# ERCC6 ERCC excision repair 6, chromatin remodeling factor, Chlorocebus sabaeus [A0A0D9RDG8]

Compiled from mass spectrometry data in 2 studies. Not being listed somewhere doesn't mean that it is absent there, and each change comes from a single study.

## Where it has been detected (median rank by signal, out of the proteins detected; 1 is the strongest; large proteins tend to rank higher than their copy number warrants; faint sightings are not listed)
• Vero E6 cells | no. 1600 of 4000 (1 study)
• Vero E6 cells (Chlorocebus sabaeus with Severe acute respiratory syndrome coronavirus 2) | no. 2200 of 4300 (1 study)
• COS-7 cells | no. 4300 of 7900 (1 study)